## RHOC Rho-related GTP-binding protein RhoC, Bos taurus

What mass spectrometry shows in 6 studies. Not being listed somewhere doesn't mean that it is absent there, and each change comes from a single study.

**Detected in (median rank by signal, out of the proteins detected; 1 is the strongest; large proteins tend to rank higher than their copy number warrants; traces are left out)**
myoblasts: no. 1700 of 4800 (1 study)
submandibular gland: no. 1600 of 3100 (1 study)
testis: no. 3000 of 4400 (1 study)

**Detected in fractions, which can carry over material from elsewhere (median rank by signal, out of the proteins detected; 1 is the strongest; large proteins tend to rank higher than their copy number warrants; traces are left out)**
rod outer segments, membranes: no. 130 of 2900 (1 study)
milk, extracellular vesicles: no. 120 of 490 (1 study)
uterine fluid, extracellular vesicles: no. 380 of 2100 (1 study)